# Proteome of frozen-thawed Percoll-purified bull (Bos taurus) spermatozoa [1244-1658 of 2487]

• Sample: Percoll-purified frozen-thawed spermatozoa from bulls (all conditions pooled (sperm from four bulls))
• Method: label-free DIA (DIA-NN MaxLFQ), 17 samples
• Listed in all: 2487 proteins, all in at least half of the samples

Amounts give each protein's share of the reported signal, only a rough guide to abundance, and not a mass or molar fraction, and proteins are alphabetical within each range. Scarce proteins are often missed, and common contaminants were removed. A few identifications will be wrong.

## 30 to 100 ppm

| symbol | protein name |
| --- | --- |
| ABCA16 | ATP binding cassette subfamily A member 16 |
| ABCB8 | Mitochondrial potassium channel ATP-binding subunit |
| ACO1 | Cytoplasmic aconitate hydratase |
| ACSL3 | long-chain-fatty-acid--CoA ligase |
| ACSL5 | Long-chain-fatty-acid--CoA ligase |
| ACTR1A | Actin related protein 1A |
| ACTR1B | Beta-centractin |
| ADCK5 | AarF domain containing kinase 5 |
| ADO | 2-aminoethanethiol dioxygenase |
| ADSS1 | Adenylosuccinate synthetase isozyme 1 |
| AHCY | Adenosylhomocysteinase |
| ALDH1A2 | Aldehyde dehydrogenase 1 family member A2 |
| ALPL | Alkaline phosphatase, tissue-nonspecific isozyme |
| ANKMY1 |  |
| ANKRD45 | Ankyrin repeat domain 45 |
| ANXA1 | Annexin A1 |
| ATP5MJ | ATP synthase F(0) complex subunit j, mitochondrial |
| ATP6V1H | V-type proton ATPase subunit H |
| ATP8B3 | Phospholipid-transporting ATPase |
| B2M | Beta-2-microglobulin |
| BPNT1 | 3'(2'),5'-bisphosphate nucleotidase 1 |
| CCDC180 | Coiled-coil domain containing 180 |
| CFAP46 | Cilia and flagella associated protein 46 |
| CFAP54 | Cilia and flagella associated protein 54 |
| CFAP74 | Cilia- and flagella-associated protein 74 |
| CHPT1 | Cholinephosphotransferase 1 |
| CTDNEP1 | CTD nuclear envelope phosphatase 1 |
| DAZAP1 | DAZ-associated protein 1 |
| DHRS7B | Dehydrogenase/reductase SDR family member 7B |
| DLEC1 | DLEC1 cilia and flagella associated protein |
| DNAJA2 | DnaJ homolog subfamily A member 2 |
| DUSP18 | Dual specificity protein phosphatase 18 |
| EFCAB2 | EF-hand calcium binding domain 2 |
| EVI5L | EVI5L protein |
| FLAD1 | FAD synthase |
| GALC | Galactocerebrosidase |
| GCLM | Glutamate--cysteine ligase regulatory subunit |
| GSTM4 | Glutathione S-transferase |
| HINT3 | Adenosine 5'-monophosphoramidase HINT3 |
| HSP90B1 | Endoplasmin |
| IPO4 | IPO4 protein |
| IPO5 | Importin 5 |
| KARS1 | Lysine--tRNA ligase |
| LIPT2 | Octanoyl-[acyl-carrier-protein]:protein N-octanoyltransferase LIPT2, mitochondrial |
| LOC100300042 | Protein FAM47E |
| LOC101904413 | Polycystin family receptor for egg jelly |
| LOC112444752 | VWFA domain-containing protein |
| LOC507756 | NAD(P)(+)--arginine ADP-ribosyltransferase |
| MACROD1 | ADP-ribose glycohydrolase MACROD1 |
| MCCC1 | Methylcrotonoyl-CoA carboxylase subunit alpha, mitochondrial |
| ME1 | Malic enzyme |
| METTL26 | Methyltransferase-like 26 |
| MT-ND5 | NADH-ubiquinone oxidoreductase chain 5 |
| MYCBPAP | MYCBP associated protein |
| NAPA | Alpha-soluble NSF attachment protein |
| NDUFAF7 | Protein arginine methyltransferase NDUFAF7, mitochondrial |
| NLRX1 | NLR family member X1 |
| NPTN | Neuroplastin |
| NUDT18 | Nudix hydrolase 18 |
| NUP62 | Nuclear pore glycoprotein p62 |
| ORM1 | Alpha-1-acid glycoprotein |
| OSBP2 | Oxysterol-binding protein |
| OTUB2 | ubiquitinyl hydrolase 1 |
| PAICS | Bifunctional phosphoribosylaminoimidazole carboxylase/phosphoribosylaminoimidazole succinocarboxamide synthetase |
| PAOX | Peroxisomal N(1)-acetyl-spermine/spermidine oxidase |
| PDE1A | Dual specificity calcium/calmodulin-dependent 3',5'-cyclic nucleotide phosphodiesterase 1A |
| PFKL | ATP-dependent 6-phosphofructokinase, liver type |
| PGRMC2 | Membrane-associated progesterone receptor component 1 |
| PNPLA8 | Calcium-independent phospholipase A2-gamma |
| PNPT1 | Polyribonucleotide nucleotidyltransferase 1, mitochondrial |
| PPP2R5C | Serine/threonine-protein phosphatase 2A 56 kDa regulatory subunit |
| PPP3CC | Serine/threonine-protein phosphatase |
| PPT1 | Palmitoyl-protein thioesterase 1 |
| PRDX4 | Peroxiredoxin-4 |
| PRSS21 | Serine protease 21 |
| PRXL2A | Peroxiredoxin-like 2A |
| PSMC2 | 26S proteasome regulatory subunit 7 |
| PSMC4 | 26S proteasome regulatory subunit 6B |
| PTGES3 | Prostaglandin E synthase 3 |
| RAB8B | Ras-related protein Rab-8B |
| RANGRF | Ran guanine nucleotide release factor |
| RBM12B |  |
| RMDN1 | Regulator of microtubule dynamics protein 1 |
| ROGDI | Protein rogdi homolog |
| RPL18 | Large ribosomal subunit protein eL18 |
| RPL7A | Large ribosomal subunit protein eL8 |
| SLC25A13 | Electrogenic aspartate/glutamate antiporter SLC25A13, mitochondrial |
| SLC25A46 | Mitochondrial outer membrane protein SLC25A46 |
| SLC4A11 |  |
| SLC9B1 | Solute carrier family 9 member B1 |
| SNRPB | Small nuclear ribonucleoprotein-associated protein B' |
| STPG4 | Sperm-tail PG-rich repeat containing 4 |
| STUB1 | E3 ubiquitin-protein ligase CHIP |
| STXBP2 | Syntaxin-binding protein 1 |
| TIMM50 | Mitochondrial import inner membrane translocase subunit TIM50 |
| TMEM177 | Transmembrane protein 177 |
| TMEM53 | Transmembrane protein 53 |
| TRAP1 | Heat shock protein 75 kDa, mitochondrial |
| UBA6 | Ubiquitin-like modifier-activating enzyme 6 |
| VKORC1 | Vitamin K epoxide reductase complex subunit 1 |

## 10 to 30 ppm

| gene | protein |
| --- | --- |
| A0A3Q1LPH5 |  |
| A0A3Q1M8B9 |  |
| A0A3Q1MH91 |  |
| A0A3Q1MT20 |  |
| A0A3Q1MUK9 |  |
| A0A3Q1NCK5 |  |
| A0A3Q1NCV5 | Nicotinamide-nucleotide adenylyltransferase |
| ABCE1 | ATP-binding cassette sub-family E member 1 |
| ABCG2 | Broad substrate specificity ATP-binding cassette transporter ABCG2 |
| ACACA | Acetyl-CoA carboxylase 1 |
| ACAD10 |  |
| AFG1L | AFG1-like ATPase |
| AGPAT3 | 1-acylglycerol-3-phosphate O-acyltransferase 3 |
| AKAP14 | A-kinase anchoring protein 14 |
| AMACR | Solute carrier family 45 member 2 |
| ANXA2 | Annexin A2 |
| AP1B1 | AP complex subunit beta |
| AP1S2 | AP-1 complex subunit sigma-2 |
| ARF1 | ADP-ribosylation factor 1 |
| ARG1 | Arginase-1 |
| ARG2 | Arginase-2, mitochondrial |
| ARL2 | ADP-ribosylation factor-like protein 2 |
| ARL3 | ADP-ribosylation factor-like protein 3 |
| ARL4A | ADP-ribosylation factor-like protein 4A |
| ARPC3 | Actin-related protein 2/3 complex subunit 3 |
| ARPC5 | Actin-related protein 2/3 complex subunit 5 |
| ARRDC5 | Arrestin domain-containing protein 5 |
| ASPH | Aspartyl/asparaginyl beta-hydroxylase |
| ATAD3 | ATPase family AAA domain-containing protein 3 |
| ATL3 | ATL3 protein |
| ATP6V0A2 | V-type proton ATPase 116 kDa subunit a 2 |
| ATP6V0D1 | V-type proton ATPase subunit d 1 |
| ATP6V1D |  |
| AXDND1 | Axonemal dynein light chain domain containing 1 |
| BAG6 | Large proline-rich protein BAG6 |
| BANF2 | Barrier-to-autointegration factor-like protein |
| BCAP29 | B-cell receptor-associated protein 29 |
| BCL2L14 | Apoptosis facilitator Bcl-2-like protein 14 |
| BIN2 | Bridging integrator 2 |
| BLMH | Bleomycin hydrolase |
| BOLA2B |  |
| BOLA3 | BolA-like protein 3 |
| C11H2orf81 |  |
| C11H9orf50 | Chromosome 11 C9orf50 homolog |
| C13H20orf96 |  |
| C14H8orf82 | Chromosome 14 C8orf82 homolog |
| C15H11orf42 | Chromosome 15 C11orf42 homolog |
| C1QBP | Complement component 1 Q subcomponent-binding protein, mitochondrial |
| C25H16orf82 | Chromosome 25 C16orf82 homolog |
| CA3 | Carbonic anhydrase 3 |
| CABCOCO1 | Ciliary associated calcium binding coiled-coil 1 |
| CAPN11 | Calcium-activated neutral proteinase 11 |
| CBR1 | Carbonyl reductase [NADPH] 1 |
| CCDC77 | Coiled-coil domain containing 77 |
| CEP95 | Centrosomal protein 95 |
| CFAP141 | Cilia- and flagella-associated protein 141 |
| CFAP144 | Cilia- and flagella-associated protein 144 |
| CFAP68 | Cilia- and flagella-associated protein 68 |
| CFAP92 |  |
| CFL2 | Cofilin-2 |
| CIMAP1D | CIMAP1 family member D |
| CIMAP3 | Ciliary microtubule-associated protein 3 |
| CISD2 | CDGSH iron-sulfur domain-containing protein 2 |
| CLN5 | Bis(monoacylglycero)phosphate synthase CLN5 |
| CMPK1 | UMP-CMP kinase |
| CNBD2 | Cyclic nucleotide-binding domain-containing protein 2 |
| CNEP1R1 | Nuclear envelope phosphatase-regulatory subunit 1 |
| CNTLN | Centlein |
| COTL1 | Coactosin-like protein |
| COX20 | Cytochrome c oxidase assembly protein COX20, mitochondrial |
| COX7B | Cytochrome c oxidase subunit 7B, mitochondrial |
| CPTP | Ceramide-1-phosphate transfer protein |
| DARS1 | Aspartate--tRNA ligase, cytoplasmic |
| DARS2 | Aspartate--tRNA ligase, mitochondrial |
| DCTN2 | Dynactin subunit 2 |
| DCTN6 | Dynactin subunit 6 |
| DDAH2 | Putative hydrolase DDAH2 |
| DDI1 | Protein DDI1 homolog 1 |
| DEFB132 |  |
| DGCR6L | DGCR6L protein |
| DGKA | Diacylglycerol kinase alpha |
| DHDH | Trans-1,2-dihydrobenzene-1,2-diol dehydrogenase |
| DNAJB1 | DnaJ homolog subfamily B member 1 |
| DNAJB4 | DnaJ homolog subfamily B member 4 |
| DNAJC5B | DnaJ homolog subfamily C member 5B |
| DNASE1L3 | Deoxyribonuclease |
| DPM1 | Dolichol-phosphate mannosyltransferase subunit 1 |
| DPP3 |  |
| E1BE16 |  |
| EEFSEC | Selenocysteine-specific elongation factor |
| EFCAB12 | EF-hand calcium binding domain 12 |
| EFCAB5 |  |
| EIF4E | Eukaryotic translation initiation factor 4E |
| ENO4 | Enolase 4 |
| ENPP5 | Ectonucleotide pyrophosphatase/phosphodiesterase family member 5 |
| ERLIN2 | Erlin-2 |
| ETHE1 | Persulfide dioxygenase ETHE1, mitochondrial |
| FAF2 | FAS-associated factor 2 |
| FAM228B | Protein FAM228B |
| FANCD2OS | FANCD2 opposite strand protein |
| FBXW9 | F-box/WD repeat-containing protein 9 |
| FKBP2 | Peptidyl-prolyl cis-trans isomerase FKBP2 |
| FMR1NB | FMR1 neighbor |
| FN3KRP | protein-ribulosamine 3-kinase |
| FSCN1 | Fascin |
| FSD1L | Fibronectin type III and SPRY domain containing 1 like |
| G3MZT7 |  |
| GARS1 | Glycine--tRNA ligase |
| GATD1 | Glutamine amidotransferase-like class 1 domain-containing protein 1 |
| GBA2 | Non-lysosomal glucosylceramidase |
| GCDH | Glutaryl-CoA dehydrogenase, mitochondrial |
| GCN1 | GCN1 activator of EIF2AK4 |
| GDI2 | Rab GDP dissociation inhibitor beta |
| GLB1L3 | Beta-galactosidase |
| GLOD4 | Glyoxalase domain-containing protein 4 |
| GNPTG | N-acetylglucosamine-1-phosphotransferase subunit gamma |
| GNS | N-acetylglucosamine-6-sulfatase |
| GRHPR | Glyoxylate reductase/hydroxypyruvate reductase |
| GRK2/GRK3 | Beta-adrenergic receptor kinase 1 |
| GSG1 | Germ cell-specific gene 1 protein |
| GSTZ1 | Maleylacetoacetate isomerase |
| GUK1 | Guanylate kinase |
| HERC4 | Probable E3 ubiquitin-protein ligase HERC4 |
| HSPA6 | Heat shock 70 kDa protein 6 |
| HSPBP1 | Hsp70-binding protein 1 |
| HSPH1 | Heat shock protein 105 kDa |
| IAH1 | Isoamyl acetate-hydrolyzing esterase 1 homolog |
| IBA57 | Iron-sulfur cluster assembly factor IBA57, mitochondrial |
| IDE | Insulin-degrading enzyme |
| IMMP1L | Mitochondrial inner membrane protease subunit |
| IMMP2L | Mitochondrial inner membrane protease subunit 2 |
| IQANK1 | IQ motif and ankyrin repeat containing 1 |
| JAGN1 | Protein jagunal homolog 1 |
| LAMP1 | Lysosome-associated membrane glycoprotein 1 |
| LGMN | Legumain |
| LMNTD1 | Lamin tail domain containing 1 |
| LOC100295548 | Lipocalin/cytosolic fatty-acid binding domain-containing protein |
| LOC100297513 | Coiled-coil domain containing 170 |
| LOC100299268 | Fibronectin type-II domain-containing protein |
| LOC101907137 | Uncharacterized protein |
| LOC112442231 | NTR domain-containing protein |
| LOC112444617 | Beta-defensin-like domain-containing protein |
| LOC527125 | Hyaluronidase |
| LOC527795 | Peptidase S1 domain-containing protein |
| LOC617406 | Serpin B6 |
| LRRC43 | Leucine rich repeat containing 43 |
| LRRC72 | Leucine-rich repeat-containing protein 72 |
| LTA4H | Leukotriene A-4 hydrolase |
| LY6G5B | Lymphocyte antigen 6 family member G5B |
| LYPD4 | Ly6/PLAUR domain-containing protein 4 |
| MANF | Mesencephalic astrocyte-derived neurotrophic factor |
| MARCHF5 | E3 ubiquitin-protein ligase MARCHF5 |
| MARS2 | Methionine--tRNA ligase, mitochondrial |
| MBLAC2 | Acyl-coenzyme A thioesterase MBLAC2 |
| MCU |  |
| MCUR1 | CCDC90A protein |
| MEMO1 | Protein MEMO1 |
| METTL27 | Methyltransferase like 27 |
| MIPEP | Mitochondrial intermediate peptidase |
| MORN3 | MORN repeat-containing protein 3 |
| MPST | Sulfurtransferase |
| MRI1 | Methylthioribose-1-phosphate isomerase |
| MROH2B | Maestro heat like repeat family member 2B |
| MROH7 | Maestro heat like repeat family member 7 |
| MRRF | Ribosome-recycling factor, mitochondrial |
| MS4A13 | Membrane-spanning 4-domains subfamily A member 13 |
| MT-ATP8 | ATP synthase F(0) complex subunit 8 |
| MT-CO1 | Cytochrome c oxidase subunit 1 |
| MTHFD1 | C-1-tetrahydrofolate synthase, cytoplasmic |
| MTRES1 | Mitochondrial transcription rescue factor 1 |
| MTX2 | Metaxin-2 |
| NANS | N-acetylneuraminate-9-phosphate synthase |
| NDC1 | Nucleoporin NDC1 |
| NDUFAF3 | NADH dehydrogenase [ubiquinone] 1 alpha subcomplex assembly factor 3 |
| NDUFAF5 | Arginine-hydroxylase NDUFAF5, mitochondrial |
| NEDD8 | Ubiquitin-like protein NEDD8 |
| NIF3L1 | NIF3-like protein 1 |
| NIT1 | Deaminated glutathione amidase |
| NKIRAS2 | NF-kappa-B inhibitor-interacting Ras-like protein 2 |
| NME2 | Nucleoside diphosphate kinase B |
| NT5C3B | 5'-nucleotidase |
| NT5M | 5',3'-nucleotidase, mitochondrial |
| NUDT2 | Bis(5'-nucleosyl)-tetraphosphatase [asymmetrical] |
| NUDT3 | Diphosphoinositol polyphosphate phosphohydrolase 1 |
| OPA3 | Optic atrophy 3 protein homolog |
| OSTF1 | Osteoclast-stimulating factor 1 |
| OXSM | 3-oxoacyl-[acyl-carrier-protein] synthase, mitochondrial |
| OXSR1 | Serine/threonine-protein kinase OSR1 |
| P04557 | Seminal plasma protein A3 |
| P0C920 | UPF0728 protein C10orf53 homolog |
| P3R3URF | PIK3R3 upstream open reading frame |
| P4HB | Protein disulfide-isomerase |
| P81019 | Seminal plasma protein BSP-30 kDa |
| PCK2 | Phosphoenolpyruvate carboxykinase [GTP], mitochondrial |
| PDIA3 | Protein disulfide-isomerase A3 |
| PDIA6 | Protein disulfide-isomerase A6 |
| PDK2 | Protein-serine/threonine kinase |
| PDZD9 | PDZ domain-containing protein 9 |
| PHC2 | Polyhomeotic homolog 2 |
| PHKG2 | Phosphorylase b kinase gamma catalytic chain, liver/testis isoform |
| PI4K2B | Phosphatidylinositol 4-kinase type 2 |
| PIFO |  |
| PNPLA7 | lysophospholipase |
| POC1A | POC1 centriolar protein homolog A |
| POR | NADPH--cytochrome P450 reductase |
| PPIL1 | Peptidyl-prolyl cis-trans isomerase-like 1 |
| PPOX | Protoporphyrinogen oxidase |
| PPP1CA | Serine/threonine-protein phosphatase PP1-alpha catalytic subunit |
| PPP2R2B | Serine/threonine-protein phosphatase 2A 55 kDa regulatory subunit B beta isoform |
| PPP2R5E | Serine/threonine-protein phosphatase 2A 56 kDa regulatory subunit epsilon isoform |
| PRKCSH | Glucosidase 2 subunit beta |
| PROCA1 | Protein PROCA1 |
| PROM1 | Prominin 1 |
| PRPS1 | Ribose-phosphate pyrophosphokinase 1 |
| PRSS37 | Probable inactive serine protease 37 |
| PSMD1 | 26S proteasome non-ATPase regulatory subunit 1 |
| PSMD12 | 26S proteasome non-ATPase regulatory subunit 12 |
| PSMD13 | 26S proteasome non-ATPase regulatory subunit 13 |
| PSMD4 | 26S proteasome non-ATPase regulatory subunit 4 |
| PSMD5 | 26S proteasome non-ATPase regulatory subunit 5 |
| PSMD6 | 26S proteasome non-ATPase regulatory subunit 6 |
| PSMD7 | 26S proteasome non-ATPase regulatory subunit 7 |
| PTEN | Phosphatidylinositol 3,4,5-trisphosphate 3-phosphatase and dual-specificity protein phosphatase PTEN |
| PTP4A1 | Protein tyrosine phosphatase 4A1 |
| PTPMT1 | Phosphatidylglycerophosphatase and protein-tyrosine phosphatase 1 |
| Q2NL11 | Uncharacterized protein C8orf74 homolog |
| QNG1 | Queuosine 5'-phosphate N-glycosylase/hydrolase |
| RAB4A | Ras-related protein Rab-4A |
| RAB4B | Ras-related protein Rab-4 |
| RANBP6 |  |
| RCC1 | Regulator of chromosome condensation |
| RLBP1 | Retinaldehyde-binding protein 1 |
| ROMO1 | Reactive oxygen species modulator 1 |
| RPL10A | Large ribosomal subunit protein uL1 |
| RPL14 | Large ribosomal subunit protein eL14 |
| RPL22 | Large ribosomal subunit protein eL22 |
| RPL3 | Large ribosomal subunit protein uL3 |
| RPL6 | Large ribosomal subunit protein eL6 |
| RPS18 | Small ribosomal subunit protein uS13 |
| RPS6 | Small ribosomal subunit protein eS6 |
| RPS9 | Small ribosomal subunit protein uS4 |
| RTCB | RNA-splicing ligase RtcB homolog |
| RUNDC3A | RUN domain-containing protein 3A |
| SAR1B | Small COPII coat GTPase SAR1B |
| SARAF | Store-operated calcium entry-associated regulatory factor |
| SCFD1 | Sec1 family domain-containing protein 1 |
| SCRG1 | SCRG1 protein |
| SDHD | Succinate dehydrogenase [ubiquinone] cytochrome b small subunit, mitochondrial |
| SELENOT | Thioredoxin reductase-like selenoprotein T |
| SERAC1 | Protein SERAC1 |
| SERPINE2 | Glia-derived nexin |
| SET | SET nuclear oncogene |
| SGTA | Small glutamine-rich tetratricopeptide repeat-containing protein alpha |
| SH3GL3 | SH3 domain containing GRB2 like 3, endophilin A3 |
| SLC25A24 | Mitochondrial adenyl nucleotide antiporter SLC25A24 |
| SLC25A25 | Calcium-binding mitochondrial carrier protein SCaMC-2 |
| SLC25A42 | Mitochondrial coenzyme A transporter SLC25A42 |
| SLC26A6 | Solute carrier family 26 member 6 |
| SLC30A3 | Probable proton-coupled zinc antiporter SLC30A3 |
| SLC30A9 | Proton-coupled zinc antiporter SLC30A9, mitochondrial |
| SNTN | Sentan |
| SORT1 | Sortilin |
| SPAG4 | Sperm associated antigen 4 |
| SPINLW1 | Serine peptidase inhibitor-like, with Kunitz and WAP domains 1 (Eppin) |
| SRPK2 | SRSF protein kinase 2 |
| STIP1 | Stress-induced-phosphoprotein 1 |
| STK33 | Serine/threonine-protein kinase 33 |
| STOM | STOM protein |
| STX12 | Syntaxin-12 |
| SUMO2 | Small ubiquitin-related modifier 2 |
| TALDO1 | Transaldolase |
| TAMM41 | Phosphatidate cytidylyltransferase, mitochondrial |
| TATDN3 | Putative deoxyribonuclease TATDN3 |
| TBC1D31 | TBC1 domain family member 31 |
| TBCB | Tubulin-folding cofactor B |
| TBCEL | Tubulin-specific chaperone cofactor E-like protein |
| TCHP | Trichoplein keratin filament-binding protein |
| TEX101 | TEX101 protein |
| TEX46 | Testis expressed 46 |
| TEX52 | Testis expressed 52 |
| THEM4 | Acyl-coenzyme A thioesterase THEM4 |
| THG1L | Probable tRNA(His) guanylyltransferase |
| TIPRL | TIP41-like protein |
| TLCD3A | Hypothetical LOC508425 |
| TMEM143 | Transmembrane protein 143 |
| TMEM209 | Transmembrane protein 209 |
| TMEM30C | Cell cycle control protein 50C |
| TMEM70 | Transmembrane protein 70, mitochondrial |
| TNFAIP2 | Tumor necrosis factor alpha-induced protein 2 |
| TOLLIP | Toll-interacting protein |
| TPCN2 | Two pore segment channel 2 |
| TRAPPC2L | Trafficking protein particle complex subunit 2-like protein |
| TRAPPC4 | Trafficking protein particle complex subunit 4 |
| TRIM32 | E3 ubiquitin-protein ligase TRIM32 |
| TSN | Translin |
| TSNAX | Translin-associated protein X |
| TTC6 | Tetratricopeptide repeat domain 6 |
| UBA1 | Ubiquitin-like modifier-activating enzyme 1 |
| UBE2D4 |  |
| UBE2J1 | Ubiquitin-conjugating enzyme E2 J1 |
| UBE2M | NEDD8-conjugating enzyme Ubc12 |
| UCHL5 | Ubiquitin carboxyl-terminal hydrolase isozyme L5 |
| UFD1 | Ubiquitin recognition factor in ER-associated degradation protein 1 |
| UFSP1 | UFM1 specific peptidase 1 |
| USP2 | Ubiquitin carboxyl-terminal hydrolase 2 |
| VSTM2A | V-set and transmembrane domain-containing protein 2A |
| WDR1 | WD repeat-containing protein 1 |
| WWP2 | E3 ubiquitin-protein ligase |
| XPO1 | Exportin-1 |
| XPO7 |  |
| XRRA1 | X-ray radiation resistance-associated protein 1 |
| YWHAE | 14-3-3 protein epsilon |
| YWHAQ | 14-3-3 protein theta |
| ZDHHC20 | Palmitoyltransferase ZDHHC20 |
| ZNF474 | Zinc finger protein 474 |